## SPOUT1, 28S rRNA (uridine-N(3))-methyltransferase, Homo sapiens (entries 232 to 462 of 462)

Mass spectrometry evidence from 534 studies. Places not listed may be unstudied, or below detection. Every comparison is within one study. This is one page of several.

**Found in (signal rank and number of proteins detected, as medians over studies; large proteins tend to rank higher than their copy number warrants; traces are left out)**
• H441 cells  no. 4200 of 7700 (2 studies, 4100 to 4300)
• PL-21 cells  no. 3600 of 5700 (1 study)
• SUM159PT cells  no. 3600 of 5600 (5 studies, 1500 to 3900)
• VL-17A cells  no. 3700 of 6100 (1 study)
• PANC-1 cells  no. 4000 of 7200 (4 studies, 3200 to 4400)
• MEG-01 cells  no. 4100 of 7300 (2 studies, 3100 to 5000)
• A375R cells  no. 3600 of 5600 (1 study)
• HPNE cells  no. 3400 of 4900 (1 study)
• colon cancer cells  no. 3700 of 6100 (1 study)
• iPSC-derived myoblasts  no. 3600 of 5700 (1 study)
• PEO1 cells  no. 3800 of 6300 (1 study)
• HCT-15 cells  no. 3700 of 5900 (2 studies, 3400 to 4000)
• memory T cells  no. 3600 of 5500 (1 study)
• proximal tubular epithelial cells  no. 3800 of 6400 (1 study)
• naive T cells  no. 3600 of 5400 (1 study)
• peripheral blood AML blasts  no. 3600 of 5500 (1 study)
• cervical squamous cell carcinoma cells  no. 3900 of 6300 (1 study)
• HUVEC  no. 4500 of 8500 (3 studies, 4100 to 5000)
• NCI-H929 cells  no. 4500 of 8500 (1 study)
• luminal progenitor cells  no. 3700 of 5800 (1 study)
• A-498 cells  no. 4200 of 7400 (1 study)
• pancreas  no. 3900 of 6200 (1 study)
• brain endothelial cells  no. 4500 of 8500 (1 study)
• lymphoma cell lines  no. 4700 of 9100 (1 study)
• TIG-3 cells  no. 4000 of 6700 (1 study)
• DKFZ-BT40 cells  no. 3700 of 5600 (1 study)
• liver sinusoidal endothelial cells  no. 4100 of 6800 (1 study)
• SKOV3-IP1 cells  no. 4000 of 6300 (1 study)
• OV81.2 cells  no. 4200 of 7200 (1 study)
• KM12C cells  no. 4100 of 6800 (1 study)
• Ewing sarcoma xenograft tumors (Homo sapiens with Mus musculus)  no. 3700 of 5600 (1 study)
• aortic endothelial cells  no. 4600 of 8600 (1 study)
• THP-1 macrophages  no. 3800 of 5500 (2 studies, 3700 to 3900)
• RPMI-8226 cells  no. 4000 of 6200 (2 studies, 3000 to 4900)
• choroid plexus organoids  no. 4000 of 6300 (1 study)
• AsPC-1 cells  no. 4100 of 6700 (1 study)
• osteoblasts  no. 4300 of 7100 (1 study)
• iPSC-derived dopaminergic neurons  no. 4700 of 8800 (1 study)
• PC-3 cells  no. 4400 of 7500 (5 studies, 3300 to 4600)
• Ishikawa cells  no. 4200 of 6800 (1 study)
• A549 cells (Homo sapiens with Human adenovirus C serotype 5)  no. 3800 of 5600 (1 study)
• SK-N-BE(2) cells (Homo sapiens with Human alphaherpesvirus 3)  no. 3800 of 5600 (1 study)
• NCI-H1568 cells  no. 4300 of 7200 (1 study)
• SK-N-BE(2) cells  no. 4200 of 6600 (2 studies, 3600 to 4800)
• WM239A cells  no. 4400 of 7200 (1 study)
• colorectal cancer organoids  no. 4100 of 6200 (1 study)
• NCI-H660 cells  no. 5100 of 9500 (1 study)
• stem cell-derived cerebral organoids  no. 3900 of 5600 (1 study)
• Hs 578T cells  no. 4000 of 5800 (1 study)
• metastatic pancreatic ductal adenocarcinoma tumor  no. 4400 of 7000 (1 study)
• A673 cells  no. 4000 of 5900 (2 studies, 3800 to 4300)
• germinal vesicle oocytes  no. 4100 of 6000 (1 study)
• AC16 cells  no. 4300 of 6500 (2 studies, 3900 to 4600)
• cholangiocytes  no. 4600 of 7500 (1 study)
• BJ-5ta cells  no. 4200 of 6400 (1 study)
• exocrine pancreas  no. 4400 of 6700 (1 study)
• liver endothelial cells  no. 4900 of 8400 (1 study)
• glioma stem cells  no. 4900 of 8500 (2 studies, 3800 to 6000)
• osteosarcoma cells  no. 4500 of 7100 (1 study)
• cardiac endothelial cells  no. 4900 of 8400 (1 study)
• kidney endothelial cells  no. 5000 of 8500 (1 study)
• lung endothelial cells  no. 5000 of 8500 (1 study)
• induced neurons  no. 5100 of 8700 (2 studies, 4400 to 5700)
• synovial membrane  no. 4500 of 7000 (1 study)
• giant cell tumor of bone cells  no. 4600 of 7000 (1 study)
• kidney tubular epithelial cells  no. 5300 of 9200 (1 study)
• pancreatic islets  no. 4600 of 6900 (1 study)
• hTERT RPE-1 cells  no. 4900 of 7800 (2 studies, 4600 to 5200)
• umbilical vein endothelial cells  no. 4500 of 6500 (1 study)
• pericytes (Homo sapiens with Human immunodeficiency virus 1 with Severe acute respiratory syndrome coronavirus 2)  no. 4500 of 6500 (1 study)
• pericytes (Homo sapiens with Severe acute respiratory syndrome coronavirus 2)  no. 4500 of 6500 (1 study)
• BT-549 cells  no. 4800 of 7200 (2 studies)
• placenta barrier model  no. 4700 of 7000 (1 study)
• lung  no. 5600 of 9800 (2 studies, 5100 to 6100)
• HFFF-TERT fibroblasts (Homo sapiens with Human betaherpesvirus 5)  no. 5000 of 7800 (1 study)
• melanoma  no. 4900 of 7300 (1 study)
• colorectal tumor  no. 5700 of 10000 (1 study)
• blood outgrowth endothelial cells  no. 5200 of 8300 (1 study)
• head and neck squamous cell carcinoma tumor  no. 5500 of 9200 (1 study)
• bone marrow mesenchymal stem cells  no. 4800 of 7100 (1 study)
• valve interstitial cells  no. 5100 of 7600 (1 study)
• iPSC-derived astrocytes (Homo sapiens with JC polyomavirus)  no. 5300 of 7600 (1 study)
• ovarian tumor  no. 5500 of 8100 (2 studies, 5000 to 6000)
• endothelial colony forming cells  no. 5600 of 8300 (1 study)
• ARPE-19 cells  no. 5600 of 8300 (1 study)
• iPSC-derived neural cells  no. 5600 of 8300 (1 study)

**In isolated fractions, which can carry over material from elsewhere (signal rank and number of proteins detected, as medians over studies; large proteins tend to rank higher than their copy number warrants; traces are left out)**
• H1299 cells, nuclear inclusions  no. 740 of 3300 (1 study)
• K562 cells, lysosomes  no. 820 of 3700 (1 study)
• HEK293 cells, chromatin  no. 950 of 4500 (1 study)
• IMR-90 cells, insoluble fraction  no. 1300 of 7300 (1 study)
• U2OS cells, chromatin  no. 970 of 3600 (2 studies, 870 to 1100)
• HEK293 cells, Sarkosyl-soluble fraction  no. 990 of 3300 (1 study)
• Huh7 cells, nucleus  no. 1200 of 4200 (1 study)
• HCT116 cells, nucleus  no. 1300 of 4700 (1 study)

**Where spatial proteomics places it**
• nucleus  U2OS cells, NCI-H1975 cells, NCI-H2009 cells, NCI-H727 cells, Flp-In 293 cells, HEK293 cells, SGBS preadipocytes, iNeurons, CFBE41o- cells

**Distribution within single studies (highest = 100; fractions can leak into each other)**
• esophagus cancer cell lines 100, upper aerodigestive tract cancer cell lines 97, bone cancer cell lines 90, autonomic ganglia cancer cell lines 81, down to kidney cancer cell lines 40
• MCF7 cells 100, BT-20 cells 79, CAL-51 cells 70, HCC1143 cells 66, down to MDA-MB-157 cells 46
• HCC1599 cells 100, HCC2157 cells 83, MDA-MB-468 cells 66, HCC1937 cells 61, down to BT-549 cells 50
• Kasumi-1 cells 100, SKM-1 cells 84, SD-1 cells 82, ML-2 cells 76, down to MM1 cells 31
• KYSE-270 cells 100, SU.86.86 cells 52, COR-L24 cells 8, TT cells 2
• induced pluripotent stem cells 100, iPSC-derived endothelial cells 19, HUVEC 10
• pelvis 100, vertebra 17, skull 12
• HCT116 cells 100, U2OS cells 53, HEK293T cells 48, RPE1 cells 43
• HuH-1 cells 100, HuH-6 cells 92, HepG2 cells 60, Hep3B cells 59, down to SNU-387 cells 16
• Jurkat cells 100, MCF7 cells 99, SK-MEL-147 cells 91, SK-MEL-2 cells 70, down to A431 cells 38
• PANC-1 cells 100, MIA PaCa-2 cells 99, HPAC cells 77, AsPC-1 cells 61, down to SW1990 cells 25
• HuH-1 cells 100, Huh-6 cells 92, HepG2 cells 60, PH5CH-LTm cells 59, down to SNU-387 cells 16
• fractions of neural stem cells: nucleus 100, whole 38, cytosol 30

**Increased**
• NS1 G184R vs NS1 G184 virus (F103/M106 background) — human A549 cells — 1.6× (n=6)
• EBV infection (2 days) vs uninfected — primary B cells isolated from human peripheral blood and cultured — 1.7× (n=3)
• EBV infection (4 days) vs uninfected — primary B cells isolated from human peripheral blood and cultured — 2× (n=3)
• EBV infection (7 days) vs uninfected — primary B cells isolated from human peripheral blood and cultured — 1.7× (n=3)
• EBV infection (14 days) vs uninfected — primary B cells isolated from human peripheral blood and cultured — 1.5× (n=3)
• EBV infection (28 days) vs uninfected — primary B cells isolated from human peripheral blood and cultured — 1.4× (n=3)
• DZNep vs vehicle, mock-infected — primary normal human bronchial epithelial cells (NHBE) grown in culture — 1.6× (n=6)
• DZNep vs vehicle, SARS-CoV infected — primary normal human bronchial epithelial cells (NHBE) grown in culture — 2.3× (n=6)
• DZNep vs vehicle, SARS-CoV-2 infected — primary normal human bronchial epithelial cells (NHBE) grown in culture — 1.9× (n=6)
• 3D culture vs 2D culture — human C3A hepatocellular carcinoma cells — 1.8× (n=3)
• HCMV infection (72 h) vs mock, in wild-type cells — human HFF-1 foreskin fibroblasts — 1.8× (n=4)
• iPSC 201B7 vs parental dermal fibroblasts — human induced pluripotent stem cells 201B7 vs human dermal fibroblasts HDF1388 in culture — 5.5× (n=3)
• day 5 vs day 3 of doxycycline-induced NGN3 differentiation — human NGN3-inducible iPSC-derived neurons (NGN3m line) differentiated in culture — quantified only in Day 5 (n=3)
• day 7 of differentiation vs day 0 iPSCs — human Ff-I01 iPSCs differentiated into hepatocyte-like cells in 2D culture — 2.1× (n=3)
• imatinib-resistant ImR vs parental K562, both drug-free — human K562 chronic myeloid leukemia cells and their imatinib-resistant derivative ImR — 1.3× (n=4)
• 12 h after enzymatic dissociation vs undissociated monolayer — human induced pluripotent stem cell-derived retinal pigment epithelium monolayers — 1.6× (n=3)
• retinoic acid in 10% FBS for 6 days vs undifferentiated — human SH-SY5Y neuroblastoma cells — 2.1× (n=3)
• retinoic acid then retinoic acid plus TPA in 10% FBS for 6 days vs undifferentiated — human SH-SY5Y neuroblastoma cells — 3.6× (n=3)
• retinoic acid then retinoic acid plus TPA in 3% FBS for 6 days vs undifferentiated — human SH-SY5Y neuroblastoma cells — 3.1× (n=3)
• MZ1-resistant vs parental — human SUM159 breast cancer cells — 1.6× (n=4)
• chronic vs acute stimulation at day 6 — in vitro stimulated primary human T cells — 1.6× (n=3)
• chronic vs acute stimulation at day 8 — in vitro stimulated primary human T cells — 2× (n=3)

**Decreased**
• 6 Gy irradiation (48 h) vs untreated, in PBRM1 knockout cells — human 1BR3-hTERT immortalized fibroblasts — 1.6× (n=2)
• 22Rv1 prostate cancer cells vs benign RWPE-1 cells, both in MEM — human 22Rv1 prostate cancer cells vs human RWPE-1 benign prostate epithelial cells — 2.1× (n=3)
• PR8 virus with NS1 F103/M106 infection vs mock — human A549 cells — 1.7× (n=6)
• osteogenic induction for 14 days vs growth medium (day 0), control shRNA cells — human ASC/TERT1 adipose-derived mesenchymal stem cells carrying a control shRNA vector — 2.4× (n=3)
• SARS-CoV infection vs mock, both vehicle-treated — primary normal human bronchial epithelial cells (NHBE) grown in culture — 1.8× (n=6)
• RS-35d (20 µM, 24 h) vs DMSO vehicle — human BxPC-3 pancreatic ductal adenocarcinoma cells — quantified only in Control (n=3)
• doxycycline-induced EWSR1-FLI1 knockdown vs untreated — human CHLA-10 Ewing sarcoma cells with doxycycline-inducible EWSR1-FLI1 shRNA — 1.5× (n=3)
• differentiated cells vs stem cells — differentiated epithelial cells of human colon organoids grown in vitro vs stem cells of human colon organoids grown in vitro — 1.8× (n=3)
• cortical organoids (IDMA medium) vs undifferentiated iPSCs — 10-week cortical organoids differentiated from human induced pluripotent stem cells vs human induced pluripotent stem cells (UCLiOO017-A-1 line) — quantified only in iPSC (n=3)
• 14 days of differentiation (PBS) vs undifferentiated — human neural stem cells differentiated in culture for 14 days vs human neural stem cells in culture — 1.6× (n=3)
• embryoid body differentiation vs undifferentiated stem cells — embryoid bodies differentiated from human H9 embryonic stem cells vs human H9 embryonic stem cells — 1.4× (n=3)
• embryoid body differentiation vs undifferentiated stem cells — embryoid bodies differentiated from human HS980 embryonic stem cells vs human HS980 embryonic stem cells — 1.3× (n=3)
• orthochromatic stage vs polychromatophilic stage — FACS-sorted erythroid cells from in vitro differentiation of human CD34+ hematopoietic stem and progenitor cells — 1.9× (n=4)
• 5 µM FRB44 vs untreated — patient-derived GNS166 glioma stem cells cultured as adherent neural stem cell cultures — 1.9× (n=4)
• YRDC knockdown vs control knockdown, both in high threonine medium — human GSC456 glioblastoma stem cells — 1.5× (n=4)
• TGFB1 (10 ng/mL, 48 h) vs untreated — human HCCLM3 hepatocellular carcinoma cells — 2.2× (n=3)
• miR-497-5p mimic vs negative control mimic — human HCT116 colorectal cancer cells — 1.6× (n=3)
• chronic heat stress 39 °C for 4 days vs 37 °C, Hsp90α knockout — human HEK293T cells — 1.7× (n=3)
• chronic heat stress 39 °C for 4 days vs 37 °C, Hsp90β knockout — human HEK293T cells — 1.9× (n=3)
• 14 days on 3D PDMS scaffolds vs day 0 — CD34-positive hematopoietic stem cells from mobilized peripheral blood of healthy donors, expanded in vitro — 1.6× (n=4)
• RSL3 vs vehicle (DMSO) — human HT-1080 fibrosarcoma cells — 1.3× (n=3)
• PSTK knockout vs wild type — human HT-1080 cells — 1.7× (n=5)
• replicative senescent vs proliferative — NP-40-insoluble fraction of human IMR90 lung fibroblasts — 1.5× (n=4)
• replicative senescent vs proliferative, both ATP-supplemented — NP-40-insoluble fraction of human IMR90 lung fibroblasts — 1.6× (n=4)
• Inflachromene (5 days) vs untreated — proliferative early-passage human IMR90 lung fibroblasts — 1.7× (n=3)
• serum starvation (0.01% FBS, 1 day) vs complete medium — proliferative early-passage human IMR90 lung fibroblasts — 1.8× (n=3)
• Ngn2-induced neurons (18 days) vs hiPSCs — human hiPSC-derived Ngn2-induced neurons vs human hiPSCs — 5.5× (n=2)
• differentiation time point 10 vs time point 1 — human iPSC-derived NGN2-induced glutamatergic neurons — 6.1× (n=2)
• day 1 vs day 0 of neuronal differentiation — H9 human embryonic stem cells differentiating into induced neurons by NGN2 induction — 2.1× (n=2)
• day 2 vs day 0 of neuronal differentiation — H9 human embryonic stem cells differentiating into induced neurons by NGN2 induction — 2.5× (n=2)
• day 4 vs day 0 of neuronal differentiation — H9 human embryonic stem cells differentiating into induced neurons by NGN2 induction — 3.3× (n=2)
• day 6 vs day 0 of neuronal differentiation — H9 human embryonic stem cells differentiating into induced neurons by NGN2 induction — 3.3× (n=2); this study has 3 more such comparisons
• day 7 of neuronal induction vs undifferentiated iPSCs — human iPSC-derived cells carrying doxycycline-inducible NGN2, cultured feeder-free — 4.5× (n=3)
• day 14 of neuronal induction vs undifferentiated iPSCs — human iPSC-derived cells carrying doxycycline-inducible NGN2, cultured feeder-free — 3.7× (n=3)
• day 60 vs day 5 of maturation, cTnC D65A mutant — human iPSC-derived cardiomyocytes — quantified only in D65A day 5 (n=3)
• iPSC-derived endothelial cells (day 21) vs undifferentiated iPSCs — human iPSC-derived endothelial cells vs human induced pluripotent stem cells — 4.4× (n=3)
• day 17 of differentiation vs day 0 — human induced pluripotent stem cells differentiated into keratinocytes in culture — 2.6× (n=5)
• day 7 of neuronal differentiation vs undifferentiated iPSCs — human KOLF2.1J iPSCs differentiated into neurons in culture — 2.7× (n=5)
• day 10 of neuronal differentiation vs undifferentiated iPSCs — human KOLF2.1J iPSCs differentiated into neurons in culture — 4.9× (n=5)
• day 14 of neuronal differentiation vs undifferentiated iPSCs — human KOLF2.1J iPSCs differentiated into neurons in culture — 7.2× (n=5)
• day 21 of neuronal differentiation vs undifferentiated iPSCs — human KOLF2.1J iPSCs differentiated into neurons in culture — 8.2× (n=5)
• day 28 of neuronal differentiation vs undifferentiated iPSCs — human KOLF2.1J iPSCs differentiated into neurons in culture — 13× (n=5)
• apical-out suspension culture vs Matrigel culture, both in differentiation medium for 6 days — human jejunal enteroids derived from adult stem cells — 3.7× (n=4)
• ATP6V1E1 knockdown vs non-targeting control — lysosomes isolated by Lyso-IP from human K562 CRISPRi cells (total lysosomal extract) — 3.1× (n=3)
• LNCaP prostate cancer cells vs benign RWPE-1 cells, both in MEM — human LNCaP prostate cancer cells vs human RWPE-1 benign prostate epithelial cells — 1.9× (n=3)
• TGF-β1 (10 days) vs untreated — human MCF10A cells — 1.4× (n=2)
• palbociclib (7 days) vs DMSO, in serum-containing medium — human MDA-MB-231 breast cancer cells — 3.2× (n=2)
• palbociclib (7 days) vs DMSO, serum-free medium for the last 24 h — human MDA-MB-231 breast cancer cells — 2.3× (n=3)
• BMH-21 (18 h) vs untreated — human MDA-MB-231 breast cancer cells — 1.8× (n=5)
• radioresistant vs parental (radiosensitive) — human MDA-MB-231 triple-negative breast cancer cells — 2.7× (n=3)
• doxycycline-induced EWSR1-FLI1 knockdown vs untreated — human MHH-ES-1 Ewing sarcoma cells with doxycycline-inducible EWSR1-FLI1 shRNA — 1.6× (n=3)
• 500 nM brequinar (7 days) vs DMSO — human PaTu-8902 pancreatic cancer cells — 2.3× (n=3)
• 5 uM brequinar (7 days) vs DMSO — human PaTu-8902 pancreatic cancer cells — 6.8× (n=3)
• 5 uM brequinar (24 h) vs DMSO — human PaTu-8988T pancreatic cancer cells — 1.4× (n=3)
• PC3 prostate cancer cells vs benign RWPE-1 cells, both in MEM — human PC3 prostate cancer cells vs human RWPE-1 benign prostate epithelial cells — 2.4× (n=3)
• day 3 vs day 0 of neuronal induction, 2D culture — human ReNcell neural stem cells differentiated into neurons — 2.5× (n=2)
• day 8 vs day 0 of neuronal induction, 2D culture — human ReNcell neural stem cells differentiated into neurons — 2.9× (n=2)
• day 18 vs day 0 of neuronal induction, 2D culture — human ReNcell neural stem cells differentiated into neurons — 1.9× (n=2)
• day 3 vs day 0 of neuronal induction, 3D culture — human ReNcell neural stem cells differentiated into neurons — 2× (n=2)
• day 8 vs day 0 of neuronal induction, 3D culture — human ReNcell neural stem cells differentiated into neurons — 1.4× (n=2)
• palbociclib 6 days vs 2 days — human RPE1 cells arrested in G1 with palbociclib — 1.4× (n=3)
• palbociclib alone (enlarged) vs palbociclib plus Torin1 for 6 days — human RPE1 cells arrested in G1 with palbociclib — 1.3× (n=3)
• differentiated vs undifferentiated, wild type — human SH-SY5Y neuroblastoma cells — 1.8× (n=3)
• MVA infection with cytosine arabinoside (12 h) vs mock-infected (12 h) — PMA-differentiated human THP-1 macrophages — 1.3× (n=2)
• PMA-differentiated M0 macrophages vs undifferentiated THP-1 monocytes — PMA-differentiated human THP-1 macrophages vs human THP-1 cells — 1.9× (n=3)
• DON vs untreated — human U1 promonocytic cells latently infected with HIV-1 — 1.3× (n=3)
• DON plus prostratin vs untreated — human U1 promonocytic cells latently infected with HIV-1 — 1.4× (n=3)
• temozolomide for 6 days vs untreated — human U251 glioblastoma cells under continuous temozolomide treatment — 1.6× (n=5)
• DON plus prostratin vs untreated — human U937 promonocytic cells — 1.3× (n=3)
• reconditioning with whole blood vs decellularized — tissue-engineered human veins — 2.1× (n=15)
• aging vs control — human WI-38 fibroblast cells — 2×

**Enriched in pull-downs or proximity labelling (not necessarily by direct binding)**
• modified AMANZI A RNA pull-down vs sense control RNA pull-down — RNA pull-downs from nuclear extract of human cultured cells — 2.2× (n=3)
• unmodified AMANZI A RNA pull-down vs sense control RNA pull-down — RNA pull-downs from nuclear extract of human cultured cells — 2.4× (n=3)
• PHB2-BirA*-Flag pull-down vs BirA*-Flag alone — streptavidin pull-downs from human cultured cells expressing BirA*-Flag fusions — 3.6× (n=3)
• ADAR1 p110 wild-type bait vs GFP control bait, interferon treated — tagged-bait pull-downs from human Flp-In T-REx 293 cells — quantified only in p110 WT IFN (n=3)
• ADAR1 p150 wild-type bait vs GFP control bait, interferon treated — tagged-bait pull-downs from human Flp-In T-REx 293 cells — quantified only in p150 WT IFN (n=3)
• anti-IGF2BP3 pull-down vs control IgG, DMSO vehicle — anti-IGF2BP3 or control IgG immunoprecipitates from human HCT116 cells — quantified only in IGF2BP3 DMSO (n=3)
• anti-IGF2BP3 pull-down vs control IgG, tunicamycin — anti-IGF2BP3 or control IgG immunoprecipitates from human HCT116 cells — quantified only in IGF2BP3 tunicamycin (n=3)
• TSR1-GFP pull-down vs untagged control — anti-GFP pull-downs from human HCT116 cells — 3× (n=3)
• RPN11-tag pull-down vs untagged wild-type control, both crosslinked — streptavidin pull-downs from human HCT116 cells — quantified only in RPN11 bait (n=2)
• ZCCHC4-GFP pull-down vs GFP alone — anti-GFP pull-downs from human HEK293 cells expressing ZCCHC4-GFP vs anti-GFP pull-downs from human HEK293 cells expressing GFP — 3.5× (n=6)
• wild-type FUBI-eS30-StHA pull-down vs HASt-GFP pull-down — StrepTactin pull-downs from human HEK293 Flp-In T-REx cells — quantified only in FUBI-eS30 WT (n=3)
• wild-type TTP-APEX2 pull-down vs GFP-APEX2 pull-down — streptavidin pull-downs of APEX2-labelled proteins from human HEK293 cells expressing APEX2-fused constructs — 2.7× (n=3)
• organic solvent extraction of cross-linked nucleic acid-protein complexes vs total cell lysate — human 293T cells — 3.6× (n=3)
• CEP70 CC1-2 fragment pull-down vs RAF1 control pull-down — anti-FLAG pull-downs from human HEK293T cells transfected with N-terminal Strep-Flag-tagged constructs — quantified only in CEP70 CC1-2 (n=6)
• Flag-YTHDC1 pull-down vs empty vector pull-down — anti-FLAG pull-downs from human HEK293T cells — 3.5× (n=3)
• FOXA1-BioID vs GFP-BioID — streptavidin pull-downs of BioID fusions from human LNCaP cells — 2.8× (n=3)
• EVI1 IP vs IgG IP, in 4x PLDLS cells — anti-EVI1 immunoprecipitates from nuclear lysates of human MUTZ3 cells vs IgG control immunoprecipitates from nuclear lysates of human MUTZ3 cells — quantified only in EVI1 IP PLDLS (n=3)
• poly(I:C) vs poly(C) — nucleic acid affinity pull-downs from lysates of human THP-1 cells — 3.2× (n=4)

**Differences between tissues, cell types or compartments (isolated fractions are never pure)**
• nucleus vs cytosol, resting cells — Homo sapiens CD4+ T cells — 4.8× higher (n=3)
• nucleus vs cytoplasm in mock-infected cells — Homo sapiens cultured cells — 100× higher (n=4)
• FOXJ1-positive vs FOXJ1-negative epithelium — laser-microdissected epithelial cells from human fallopian tube lesions and high-grade serous carcinoma — 1.7× lower (n=25)
• fibroblasts vs iPSCs — Homo sapiens — 1.6× lower (n=3)
• foreskin fibroblasts vs HS980 embryonic stem cells — Homo sapiens — 1.3× lower (n=3)
• nuclear fraction vs cytoplasmic fraction — Homo sapiens HEK293F cells — 7× higher (n=4)
• HUVECs vs iPSCs — Homo sapiens — 7.4× lower (n=3)
• KURAMOCHI vs NIHOVCAR3 cells — Homo sapiens — 1.8× lower (n=6)
• nucleus vs whole cell input — human neural stem cells — 2.4× higher (n=4)
• nucleus vs cytosol — human neural stem cells — 3.3× higher (n=4)
• SCC-25 cells vs HSC-6 cells — Homo sapiens — 2.2× lower (n=3)
• skull vs pelvis — Homo sapiens — 8× lower (n=15)